# Homo sapiens Leukemia inhibitory factor receptor (LIFR)

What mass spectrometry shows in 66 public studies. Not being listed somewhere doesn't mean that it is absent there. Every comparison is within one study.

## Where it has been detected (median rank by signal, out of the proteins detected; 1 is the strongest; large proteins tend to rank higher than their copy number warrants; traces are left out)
ovary  rank 420 of 2300 (1 study)
semen  rank 260 of 720 (1 study)
Huh7 cells (Homo sapiens with Dengue virus)  rank 650 of 1800 (1 study)
Huh7 cells (Homo sapiens with Poliovirus)  rank 740 of 1800 (1 study)
Huh7 cells (Homo sapiens with Zika virus)  rank 840 of 1800 (1 study)
cholangiocytes  rank 2000 of 7500 (1 study)
IMR-90 cells  rank 2600 of 7500 (1 study)
heart left ventricle  rank 2400 of 5500 (1 study)
LM3 cells  rank 2700 of 5300 (1 study)
Ewing sarcoma cells  rank 3200 of 7300 (1 study)
differentiated neural progenitor cells  rank 2900 of 5900 (1 study)
sperm  rank 3200 of 6800 (2 studies, 3000 to 3500)
MDA-MB-231 cells  rank 4000 of 7300 (3 studies, 3100 to 4200)
NB1 cells  rank 3900 of 6700 (1 study)
iPSC-derived cardiomyocytes  rank 3800 of 6200 (3 studies, 3800 to 7500)
BT-20 cells  rank 4400 of 8100 (1 study)
Huh7 cells  rank 5200 of 9800 (3 studies, 760 to 5200)
HEK293 Flp-In cells  rank 4800 of 8400 (1 study)
BT-549 cells  rank 4600 of 7500 (1 study)
iPSC-derived neurons  rank 4400 of 6600 (1 study)
NCI-H660 cells  rank 5400 of 9500 (1 study)
placenta barrier model  rank 4700 of 7200 (1 study)
prefrontal cortex  rank 5200 of 8500 (1 study)
KCNR cells  rank 5700 of 8700 (1 study)
HFFF-TERT fibroblasts (Homo sapiens with Human betaherpesvirus 5)  rank 5400 of 7800 (1 study)
lentoid bodies  rank 5700 of 8700 (1 study)
embryoid bodies  rank 5800 of 8900 (1 study)
Merkel cell carcinoma xenograft tumor (Homo sapiens with Mus musculus)  rank 7400 of 11000 (1 study)

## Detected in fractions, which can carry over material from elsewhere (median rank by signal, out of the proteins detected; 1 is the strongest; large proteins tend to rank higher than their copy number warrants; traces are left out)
HF-TERT fibroblasts, cell surface (Homo sapiens with human cytomegalovirus)  rank 83 of 1700 (1 study)
pancreatic stellate cells, cell surface  rank 290 of 1800 (1 study)
HEK293T cells, extracellular vesicles  rank 520 of 2500 (1 study)

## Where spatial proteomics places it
nuclear outer membrane-endoplasmic reticulum membrane network (UniProt gives cell membrane and secreted)  HEK293 cells
lysosome (UniProt gives cell membrane and secreted)  U2OS cells
plasma membrane  iNeurons

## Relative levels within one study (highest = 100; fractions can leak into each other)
bone cancer cell lines 100, soft tissue cancer cell lines 70, upper aerodigestive tract cancer cell lines 40, lung cancer cell lines 35, down to haematopoietic and lymphoid cancer cell lines 14
fractions of HEK293T cells: REEP5-positive ER membrane vesicles 100, whole 25, microsomes 23

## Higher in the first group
vemurafenib (24 h) vs untreated [human A375 melanoma cells]: 1.5x (n=3)
3 µM Compound X (18 h) vs DMSO vehicle [primary human intrahepatic cholangiocytes grown in culture]: 1.9x (n=3)
embryoid body differentiation vs undifferentiated stem cells [embryoid bodies differentiated from human HS980 embryonic stem cells vs human HS980 embryonic stem cells]: 1.9x (n=3)
RSL3 vs vehicle (DMSO) [human HT-1080 fibrosarcoma cells]: 1.5x (n=3)
10 mM FAC vs untreated [human Huh7 hepatoma cells]: 2.1x (n=4)
10 mM FAC with copper vs untreated [human Huh7 hepatoma cells]: 2.1x (n=4)
DMAG-17 (3 days) vs untreated [proliferative early-passage human IMR90 lung fibroblasts]: 1.5x (n=3)
day 14 of neuronal induction vs undifferentiated iPSCs [human iPSC-derived cells carrying doxycycline-inducible NGN2, cultured feeder-free]: 3.3x (n=3)
day 4 of differentiation vs day 0 iPSCs [human Ff-I01 iPSCs differentiated into hepatocyte-like cells in 2D culture]: 3x (n=2)
day 7 of differentiation vs day 0 iPSCs [human Ff-I01 iPSCs differentiated into hepatocyte-like cells in 2D culture]: 2.5x (n=3)
day 9 of differentiation vs day 0 iPSCs [human Ff-I01 iPSCs differentiated into hepatocyte-like cells in 2D culture]: 5.9x (n=3)
day 11 of differentiation vs day 0 iPSCs [human Ff-I01 iPSCs differentiated into hepatocyte-like cells in 2D culture]: 4.2x (n=3); this study has 2 more such comparisons
10 nM R1881 vs ethanol vehicle [human LNCaP cells grown in charcoal-stripped serum medium]: 3x (n=3)
A-83-01 vs no inhibitor, both with TGFb [human LX2 hepatic stellate cells]: 4.7x (n=3)
25% cell-free amniotic fluid vs none, both with TGFb [human LX2 hepatic stellate cells]: 2.5x (n=3)
palbociclib (7 days) vs DMSO, in serum-containing medium [human MDA-MB-231 breast cancer cells]: 1.8x (n=2)
ALKAL2 with lorlatinib vs ALKAL2 alone, 24 h [human NB1 neuroblastoma cells]: 1.5x (n=2)
IFN-γ (24 h) vs no IFN-γ, both with PTP4A1 siRNA [human NCI-H1944 lung adenocarcinoma cells]: 1.3x (n=3)
IFN-γ (48 h) vs no IFN-γ, both with PTP4A1 siRNA [human NCI-H1944 lung adenocarcinoma cells]: 1.5x (n=3)
RMC-7977 (168 h) vs DMSO [human PANC-1 pancreatic cancer cells]: 2.1x (n=3)
differentiation for 10 days vs undifferentiated, wild type [human SH-SY5Y neuroblastoma cells]: 4.2x (n=3)
chloroquine vs untreated, both in MAP1LC3B knockout [small extracellular vesicles from human triple-negative breast cancer cells]: 1.4x (n=2)
1 nM R1881 for 14 h vs DMSO [human VCaP prostate cancer cells after 2 days in hormone-deprived medium]: 8.8x (n=3)
1 nM R1881 for 28 h vs DMSO [human VCaP prostate cancer cells after 2 days in hormone-deprived medium]: 7.9x (n=3)

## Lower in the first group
doxycycline-induced EWSR1-ERG knockdown vs untreated [human EW-3 Ewing sarcoma cells with doxycycline-inducible EWSR1-ERG shRNA]: 1.6x (n=3)
COX6B1 knockout vs wild type [human HEK293 cells]: quantified only in Wild type (n=3)
hypoxia (1% O2, 1 week) vs normoxia (21% O2) [human HEK293 wild-type cells]: 1.7x (n=3)
doxycycline-induced SPG7 E409Q vs uninduced (DMSO) [human HEK cells with inducible His-tagged SPG7]: 2.1x (n=5)
erdafitinib-resistant vs parental [human JMSU1 bladder cancer cells]: 2.4x (n=3)
TGFb vs serum-free medium alone [human LX2 hepatic stellate cells]: 3.3x (n=3)
ONECUT2 induction with doxycycline vs uninduced [human NCI-H510 small cell lung cancer cells with doxycycline-inducible ONECUT2]: 3.4x (n=4)

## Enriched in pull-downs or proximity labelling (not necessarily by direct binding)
biotinylated glycoproteins vs non-biotinylated background, parental cells [cell surface of human 293T cells]: quantified only in PAR surface (n=4)
TurboID-TMEM120A vs TurboID-NES [streptavidin pull-downs from ER membrane fractions of human HEK293T cells treated with oleic acid]: 4.6x (n=3)
wild-type envelope pull-down vs control pull-down [anti-FLAG pull-downs from human Huh7 cells expressing FLAG-tagged dengue virus envelope protein]: quantified only in Huh7 WT E (n=3)
Flag-UBL3 pull-down vs Flag empty vector [anti-FLAG pull-downs from human MDA-MB-231 cells]: quantified only in Flag-UBL3 (n=3)
Ac4GalNAz-labelled pull-down vs vehicle (DMSO) pull-down [streptavidin pull-downs of newly synthesized extracellular matrix proteins from human NCI-H358 lung carcinoma cells grown in decellularized rat lung scaffolds]: quantified only in scaffold Ac4GalNAz (n=3)
endocytosed biotinylated capture vs control capture, hypoxia [streptavidin pull-downs from patient-derived glioblastoma culture U3047MG]: 5.5x (n=3)

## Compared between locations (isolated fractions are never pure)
extracellular vesicles vs whole cell lysate [Homo sapiens trophectoderm stem cells]: quantified only in EVs (n=6)

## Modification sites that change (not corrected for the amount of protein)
S1044 phosphorylation (P42702): 10% serum (10 min) vs untreated [human cardiac myocytes (HCM) in culture]: 1.7x higher (n=4)
S1044 phosphorylation (P42702): 10% serum (10 min) vs untreated [human HepG2 cells]: 3.2x higher (n=4)
S1044 phosphorylation (P42702): 10% serum (10 min) vs untreated [human ML-1 cells]: 3.8x higher (n=4)
S1077 phosphorylation (P42702): DYRK1A(WT)-SFB overexpression vs parental [human RPE-1 retinal pigment epithelial cells]: 2.2x higher (n=4)
Y369 phosphorylation (P42702): 10% serum (10 min) vs untreated [human HepG2 cells]: 7x lower (n=4)